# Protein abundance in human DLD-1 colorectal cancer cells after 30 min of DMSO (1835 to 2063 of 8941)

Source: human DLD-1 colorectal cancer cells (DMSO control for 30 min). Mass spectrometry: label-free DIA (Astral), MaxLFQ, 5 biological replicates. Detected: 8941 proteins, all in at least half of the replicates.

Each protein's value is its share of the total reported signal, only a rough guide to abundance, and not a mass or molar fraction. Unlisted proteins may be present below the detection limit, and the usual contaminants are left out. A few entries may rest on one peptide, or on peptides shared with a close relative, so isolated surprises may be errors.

| gene name | protein id | name | share (ppm) |
| --- | --- | --- | --- |
| UQCRH | P07919 | Cytochrome b-c1 complex subunit 6, mitochondrial | 66 |
| RSU1 | Q15404 | Ras suppressor protein 1 | 66 |
| CELF1 | Q92879 | CUGBP Elav-like family member 1 | 66 |
| SFXN3 | Q9BWM7 | Sideroflexin-3 | 66 |
| BRI3BP | Q8WY22 | BRI3-binding protein | 66 |
| ACACA | Q13085 | Acetyl-CoA carboxylase 1 | 66 |
| TRAPPC3 | O43617 | Trafficking protein particle complex subunit 3 | 65 |
| SEC31A | O94979 | Protein transport protein Sec31A | 65 |
| DHFR | P00374 | Dihydrofolate reductase | 65 |
| NUDCD1 | Q96RS6 | NudC domain-containing protein 1 | 65 |
| C11orf54 | Q9H0W9 | Ester hydrolase C11orf54 | 65 |
| CDK11A | Q9UQ88 | Cyclin-dependent kinase 11A | 65 |
| AIP | O00170 | AH receptor-interacting protein | 65 |
| RABEP1 | Q15276 | Rab GTPase-binding effector protein 1 | 65 |
| AP1G1 | O43747 | AP-1 complex subunit gamma-1 | 65 |
| MRPL44 | Q9H9J2 | Large ribosomal subunit protein mL44 | 65 |
| EHD2 | Q9NZN4 | EH domain-containing protein 2 | 65 |
| MPHOSPH6 | Q99547 | M-phase phosphoprotein 6 | 65 |
| SEPHS1 | P49903 | Selenide, water dikinase 1 | 65 |
| NAPRT | Q6XQN6 | Nicotinate phosphoribosyltransferase | 65 |
| AP3B1 | O00203 | AP-3 complex subunit beta-1 | 65 |
| DDX54 | Q8TDD1 | ATP-dependent RNA helicase DDX54 | 65 |
| TOMM6 | Q96B49 | Mitochondrial import receptor subunit TOM6 homolog | 65 |
| GFM1 | Q96RP9 | Elongation factor G, mitochondrial | 65 |
| SIPA1 | Q96FS4 | Signal-induced proliferation-associated protein 1 | 65 |
| NOL6 | Q9H6R4 | Nucleolar protein 6 | 65 |
| ARGLU1 | Q9NWB6 | Arginine and glutamate-rich protein 1 | 65 |
| PDE12 | Q6L8Q7 | 2',5'-phosphodiesterase 12 | 65 |
| SUPT5H | O00267 | Transcription elongation factor SPT5 | 65 |
| ALDH2 | P05091 | Aldehyde dehydrogenase, mitochondrial | 65 |
| ENY2 | Q9NPA8 | Transcription and mRNA export factor ENY2 | 65 |
| BAZ1B | Q9UIG0 | Tyrosine-protein kinase BAZ1B | 65 |
| PRPF4 | O43172 | U4/U6 small nuclear ribonucleoprotein Prp4 | 65 |
| MARCKSL1 | P49006 | MARCKS-related protein | 65 |
| CKMT1A | P12532 | Creatine kinase U-type, mitochondrial | 64 |
| GALE | Q14376 | UDP-glucose 4-epimerase | 64 |
| CRAT | P43155 | Carnitine O-acetyltransferase | 64 |
| NFKB1 | P19838 | Nuclear factor NF-kappa-B p105 subunit | 64 |
| TSR1 | Q2NL82 | Pre-rRNA-processing protein TSR1 homolog | 64 |
| PM20D2 | Q8IYS1 | Xaa-Arg dipeptidase | 64 |
| EMG1 | Q92979 | Ribosomal RNA small subunit methyltransferase NEP1 | 64 |
| CEBPZ | Q03701 | CCAAT/enhancer-binding protein zeta | 64 |
| MET | P08581 | Hepatocyte growth factor receptor | 64 |
| PHF5A | Q7RTV0 | PHD finger-like domain-containing protein 5A | 64 |
| HGS | O14964 | Hepatocyte growth factor-regulated tyrosine kinase substrate | 64 |
| CHCHD4 | Q8N4Q1 | Mitochondrial intermembrane space import and assembly protein 40 | 64 |
| SART1 | O43290 | U4/U6.U5 tri-snRNP-associated protein 1 | 64 |
| UBE2H | P62256 | Ubiquitin-conjugating enzyme E2 H | 64 |
| AP2S1 | P53680 | AP-2 complex subunit sigma | 64 |
| CTBP1 | Q13363 | C-terminal-binding protein 1 | 64 |
| THUMPD1 | Q9NXG2 | THUMP domain-containing protein 1 | 64 |
| FAM136A | Q96C01 | Protein FAM136A | 64 |
| NOMO1 | Q15155 | BOS complex subunit NOMO1 | 64 |
| ALDH3A2 | P51648 | Aldehyde dehydrogenase family 3 member A2 | 64 |
| NCAPD2 | Q15021 | Condensin complex subunit 1 | 64 |
| MACF1 | Q9UPN3 | Microtubule-actin cross-linking factor 1, isoforms 1/2/3/4/5 | 63 |
| GEMIN5 | Q8TEQ6 | Gem-associated protein 5 | 63 |
| STX5 | Q13190 | Syntaxin-5 | 63 |
| THOC2 | Q8NI27 | THO complex subunit 2 | 63 |
| LSM14A | Q8ND56 | Protein LSM14 homolog A | 63 |
| ITCH | Q96J02 | E3 ubiquitin-protein ligase Itchy homolog | 63 |
| IVD | P26440 | Isovaleryl-CoA dehydrogenase, mitochondrial | 63 |
| C3 | P01024 | Complement C3 | 63 |
| NIF3L1 | Q9GZT8 | NIF3-like protein 1 | 63 |
| BDH1 | Q02338 | D-beta-hydroxybutyrate dehydrogenase, mitochondrial | 63 |
| SPTLC1 | O15269 | Serine palmitoyltransferase 1 | 63 |
| PPP6R3 | Q5H9R7 | Serine/threonine-protein phosphatase 6 regulatory subunit 3 | 63 |
| GID8 | Q9NWU2 | Glucose-induced degradation protein 8 homolog | 63 |
| SMPDL3B | Q92485 | Acid sphingomyelinase-like phosphodiesterase 3b | 63 |
| NUDCD2 | Q8WVJ2 | NudC domain-containing protein 2 | 63 |
| BRK1 | Q8WUW1 | Protein BRICK1 | 63 |
| WDR3 | Q9UNX4 | WD repeat-containing protein 3 | 63 |
| PTK7 | Q13308 | Inactive tyrosine-protein kinase 7 | 63 |
| SLC25A20 | O43772 | Mitochondrial carnitine/acylcarnitine carrier protein | 63 |
| WDR70 | Q9NW82 | WD repeat-containing protein 70 | 63 |
| APP | P05067 | Amyloid-beta precursor protein | 63 |
| SERPINB9 | P50453 | Serpin B9 | 63 |
| TXLNA | P40222 | Alpha-taxilin | 63 |
| TOR1AIP1 | Q5JTV8 | Torsin-1A-interacting protein 1 | 63 |
| GAA | P10253 | Lysosomal alpha-glucosidase | 63 |
| ZNF622 | Q969S3 | Cytoplasmic 60S subunit biogenesis factor ZNF622 | 63 |
| SUPT6H | Q7KZ85 | Transcription elongation factor SPT6 | 63 |
| WDR75 | Q8IWA0 | WD repeat-containing protein 75 | 63 |
| UTP4 | Q969X6 | U3 small nucleolar RNA-associated protein 4 homolog | 62 |
| MRPL4 | Q9BYD3 | Large ribosomal subunit protein uL4m | 62 |
| RRP1B | Q14684 | Ribosomal RNA processing protein 1 homolog B | 62 |
| SUCLG2 | Q96I99 | Succinate--CoA ligase [GDP-forming] subunit beta, mitochondrial | 62 |
| NOL3 | O60936 | Nucleolar protein 3 | 62 |
| CHMP2A | O43633 | Charged multivesicular body protein 2a | 62 |
| NFU1 | Q9UMS0 | NFU1 iron-sulfur cluster scaffold homolog, mitochondrial | 62 |
| SMC1A | Q14683 | Structural maintenance of chromosomes protein 1A | 62 |
| GNA11 | P29992 | Guanine nucleotide-binding protein subunit alpha-11 | 62 |
| TIPRL | O75663 | TIP41-like protein | 62 |
| SART3 | Q15020 | Spliceosome associated factor 3, U4/U6 recycling protein | 62 |
| DUSP3 | P51452 | Dual specificity protein phosphatase 3 | 62 |
| GCLM | P48507 | Glutamate--cysteine ligase regulatory subunit | 62 |
| FXN | Q16595 | Frataxin, mitochondrial | 62 |
| FIS1 | Q9Y3D6 | Mitochondrial fission 1 protein | 62 |
| SDHC | Q99643 | Succinate dehydrogenase cytochrome b560 subunit, mitochondrial | 62 |
| SYNJ2BP | P57105 | Synaptojanin-2-binding protein | 62 |
| RBM12 | Q9NTZ6 | RNA-binding protein 12 | 62 |
| C12orf57 | Q99622 | Protein C10 | 62 |
| HTATSF1 | O43719 | 17S U2 SnRNP complex component HTATSF1 | 62 |
| GUK1 | Q16774 | Guanylate kinase | 62 |
| DCK | P27707 | Deoxycytidine kinase | 62 |
| TIMM23 | O14925 | Mitochondrial import inner membrane translocase subunit Tim23 | 62 |
| PTGFRN | Q9P2B2 | Prostaglandin F2 receptor negative regulator | 62 |
| MRPL10 | Q7Z7H8 | Large ribosomal subunit protein uL10m | 62 |
| NTPCR | Q9BSD7 | Cancer-related nucleoside-triphosphatase | 61 |
| TIMM8A | O60220 | Mitochondrial import inner membrane translocase subunit Tim8 A | 61 |
| GSTT2/GSTT2B | P0CG29 | Glutathione S-transferase theta-2 | 61 |
| DDX23 | Q9BUQ8 | Probable ATP-dependent RNA helicase DDX23 | 61 |
| PPP2R1B | P30154 | Serine/threonine-protein phosphatase 2A 65 kDa regulatory subunit A beta isoform | 61 |
| GOLGA2 | Q08379 | Golgin subfamily A member 2 | 61 |
| VKORC1L1 | Q8N0U8 | Vitamin K epoxide reductase complex subunit 1-like protein 1 | 61 |
| TSSC4 | Q9Y5U2 | U5 small nuclear ribonucleoprotein TSSC4 | 61 |
| APIP | Q96GX9 | Methylthioribulose-1-phosphate dehydratase | 61 |
| HSPA14 | Q0VDF9 | Heat shock 70 kDa protein 14 | 61 |
| PEAK1 | Q9H792 | Inactive tyrosine-protein kinase PEAK1 | 61 |
| RING1 | Q06587 | E3 ubiquitin-protein ligase RING1 | 61 |
| KPNA6 | O60684 | Importin subunit alpha-7 | 61 |
| TMSB4X | P62328 | Thymosin beta-4 | 61 |
| NAGK | Q9UJ70 | N-acetyl-D-glucosamine kinase | 61 |
| BAG3 | O95817 | BAG family molecular chaperone regulator 3 | 61 |
| YAP1 | P46937 | Transcriptional coactivator YAP1 | 61 |
| RANBP3 | Q9H6Z4 | Ran-binding protein 3 | 61 |
| FAM114A1 | Q8IWE2 | Protein NOXP20 | 61 |
| REXO2 | Q9Y3B8 | Oligoribonuclease, mitochondrial | 61 |
| CHMP2B | Q9UQN3 | Charged multivesicular body protein 2b | 61 |
| EXOSC6 | Q5RKV6 | Exosome complex component MTR3 | 61 |
| POLR2B | P30876 | DNA-directed RNA polymerase II subunit RPB2 | 61 |
| ERLIN1 | O75477 | Erlin-1 | 60 |
| KIF11 | P52732 | Kinesin-like protein KIF11 | 60 |
| ESYT2 | A0FGR8 | Extended synaptotagmin-2 | 60 |
| DNTTIP2 | Q5QJE6 | Deoxynucleotidyltransferase terminal-interacting protein 2 | 60 |
| GNL2 | Q13823 | Nucleolar GTP-binding protein 2 | 60 |
| PPP6C | O00743 | Serine/threonine-protein phosphatase 6 catalytic subunit | 60 |
| TM7SF2 | O76062 | Delta(14)-sterol reductase TM7SF2 | 60 |
| UBE2G1 | P62253 | Ubiquitin-conjugating enzyme E2 G1 | 60 |
| PRKAR2A | P13861 | cAMP-dependent protein kinase type II-alpha regulatory subunit | 60 |
| UBAC1 | Q9BSL1 | Ubiquitin-associated domain-containing protein 1 | 60 |
| NDUFB1 | O75438 | NADH dehydrogenase [ubiquinone] 1 beta subcomplex subunit 1 | 60 |
| IPO11 | Q9UI26 | Importin-11 | 60 |
| SMC4 | Q9NTJ3 | Structural maintenance of chromosomes protein 4 | 60 |
| PPP1R12A | O14974 | Protein phosphatase 1 regulatory subunit 12A | 60 |
| IGF2BP2 | Q9Y6M1 | Insulin-like growth factor 2 mRNA-binding protein 2 | 60 |
| SLC35A4 | L0R6Q1 | SLC35A4 upstream open reading frame protein | 60 |
| ERG28 | Q9UKR5 | Ergosterol biosynthetic protein 28 homolog | 60 |
| EXOSC9 | Q06265 | Exosome complex component RRP45 | 60 |
| ZCCHC8 | Q6NZY4 | Zinc finger CCHC domain-containing protein 8 | 60 |
| PDXDC1 | Q6P996 | Pyridoxal-dependent decarboxylase domain-containing protein 1 | 59 |
| PSMG1 | O95456 | Proteasome assembly chaperone 1 | 59 |
| PIN4 | Q9Y237 | Peptidyl-prolyl cis-trans isomerase NIMA-interacting 4 | 59 |
| SMARCA4 | P51532 | SWI/SNF-related matrix-associated actin-dependent regulator of chromatin subfamily A member 4 | 59 |
| PTGES2 | Q9H7Z7 | Prostaglandin E synthase 2 | 59 |
| MRPL43 | Q8N983 | Large ribosomal subunit protein mL43 | 59 |
| COA3 | Q9Y2R0 | Cytochrome c oxidase assembly factor 3 homolog, mitochondrial | 59 |
| POLE3 | Q9NRF9 | DNA polymerase epsilon subunit 3 | 59 |
| PRPF38B | Q5VTL8 | Pre-mRNA-splicing factor 38B | 59 |
| AGFG1 | P52594 | Arf-GAP domain and FG repeat-containing protein 1 | 59 |
| MICOS10 | Q5TGZ0 | MICOS complex subunit MIC10 | 59 |
| TM9SF4 | Q92544 | Transmembrane 9 superfamily member 4 | 59 |
| POFUT1 | Q9H488 | GDP-fucose protein O-fucosyltransferase 1 | 59 |
| SMARCE1 | Q969G3 | SWI/SNF-related matrix-associated actin-dependent regulator of chromatin subfamily E member 1 | 59 |
| COPS9 | Q8WXC6 | COP9 signalosome complex subunit 9 | 59 |
| BCKDHA | P12694 | 2-oxoisovalerate dehydrogenase subunit alpha, mitochondrial | 59 |
| SOAT1 | P35610 | Sterol O-acyltransferase 1 | 59 |
| BOP1 | Q14137 | Ribosome biogenesis protein BOP1 | 59 |
| NUP43 | Q8NFH3 | Nucleoporin Nup43 | 59 |
| ATP5IF1 | Q9UII2 | ATPase inhibitor, mitochondrial | 59 |
| ACADM | P11310 | Medium-chain specific acyl-CoA dehydrogenase, mitochondrial | 59 |
| FLII | Q13045 | Protein flightless-1 homolog | 59 |
| WDR5 | P61964 | WD repeat-containing protein 5 | 59 |
| VIL1 | P09327 | Villin-1 | 59 |
| PEX14 | O75381 | Peroxisomal membrane protein PEX14 | 59 |
| ACAA2 | P42765 | 3-ketoacyl-CoA thiolase, mitochondrial | 59 |
| MRPS7 | Q9Y2R9 | Small ribosomal subunit protein uS7m | 59 |
| F11R | Q9Y624 | Junctional adhesion molecule A | 58 |
| USP39 | Q53GS9 | Ubiquitin carboxyl-terminal hydrolase 39 | 58 |
| SH3GLB1 | Q9Y371 | Endophilin-B1 | 58 |
| ALDH3A1 | P30838 | Aldehyde dehydrogenase, dimeric NADP-preferring | 58 |
| MRPL1 | Q9BYD6 | Large ribosomal subunit protein uL1m | 58 |
| PTPN6 | P29350 | Tyrosine-protein phosphatase non-receptor type 6 | 58 |
| MTX1 | Q13505 | Metaxin-1 | 58 |
| BAZ1A | Q9NRL2 | Bromodomain adjacent to zinc finger domain protein 1A | 58 |
| CTCF | P49711 | Transcriptional repressor CTCF | 58 |
| RFC2 | P35250 | Replication factor C subunit 2 | 58 |
| CERS2 | Q96G23 | Ceramide synthase 2 | 58 |
| CHTOP | Q9Y3Y2 | Chromatin target of PRMT1 protein | 58 |
| SH3BGRL | O75368 | Adapter SH3BGRL | 58 |
| NUBP2 | Q9Y5Y2 | Cytosolic Fe-S cluster assembly factor NUBP2 | 58 |
| COPG2 | Q9UBF2 | Coatomer subunit gamma-2 | 58 |
| DIS3 | Q9Y2L1 | Exosome complex exonuclease RRP44 | 58 |
| POLDIP2 | Q9Y2S7 | Polymerase delta-interacting protein 2 | 58 |
| SLC27A2 | O14975 | Long-chain fatty acid transport protein 2 | 58 |
| LIG1 | P18858 | DNA ligase 1 | 58 |
| NOL11 | Q9H8H0 | Nucleolar protein 11 | 58 |
| TBC1D15 | Q8TC07 | TBC1 domain family member 15 | 58 |
| PREP | P48147 | Prolyl endopeptidase | 58 |
| EMC7 | Q9NPA0 | Endoplasmic reticulum membrane protein complex subunit 7 | 58 |
| RIDA | P52758 | 2-iminobutanoate/2-iminopropanoate deaminase | 58 |
| MYO1D | O94832 | Unconventional myosin-Id | 57 |
| CBX1 | P83916 | Chromobox protein homolog 1 | 57 |
| NDUFA2 | O43678 | NADH dehydrogenase [ubiquinone] 1 alpha subcomplex subunit 2 | 57 |
| HBS1L | Q9Y450 | HBS1-like protein | 57 |
| KDM1A | O60341 | Lysine-specific histone demethylase 1A | 57 |
| CTNNBL1 | Q8WYA6 | Beta-catenin-like protein 1 | 57 |
| SEPTIN8 | Q92599 | Septin-8 | 57 |
| USP10 | Q14694 | Ubiquitin carboxyl-terminal hydrolase 10 | 57 |
| UBE2A | P49459 | Ubiquitin-conjugating enzyme E2 A | 57 |
| EDC4 | Q6P2E9 | Enhancer of mRNA-decapping protein 4 | 57 |
| EMC4 | Q5J8M3 | ER membrane protein complex subunit 4 | 57 |
| PPIC | P45877 | Peptidyl-prolyl cis-trans isomerase C | 57 |
| GNG12 | Q9UBI6 | Guanine nucleotide-binding protein G(I)/G(S)/G(O) subunit gamma-12 | 57 |
| NDUFV2 | P19404 | NADH dehydrogenase [ubiquinone] flavoprotein 2, mitochondrial | 57 |
| KDSR | Q06136 | 3-ketodihydrosphingosine reductase | 57 |
| COA6 | Q5JTJ3 | Cytochrome c oxidase assembly factor 6 homolog | 57 |
| IMP4 | Q96G21 | U3 small nucleolar ribonucleoprotein protein IMP4 | 57 |
| PTRH2 | Q9Y3E5 | Peptidyl-tRNA hydrolase 2, mitochondrial | 57 |
| MTHFD1L | Q6UB35 | Monofunctional C1-tetrahydrofolate synthase, mitochondrial | 57 |
| MCRIP1 | C9JLW8 | Mapk-regulated corepressor-interacting protein 1 | 57 |
| STX6 | O43752 | Syntaxin-6 | 56 |
| ACY1 | Q03154 | Aminoacylase-1 | 56 |
| OXSR1 | O95747 | Serine/threonine-protein kinase OSR1 | 56 |
| CAB39L | Q9H9S4 | Calcium-binding protein 39-like | 56 |
| HSPBP1 | Q9NZL4 | Hsp70-binding protein 1 | 56 |
| DAP3 | P51398 | Small ribosomal subunit protein mS29 | 56 |
| MRPS6 | P82932 | Small ribosomal subunit protein bS6m | 56 |
| EIF2B2 | P49770 | Translation initiation factor eIF2B subunit beta | 56 |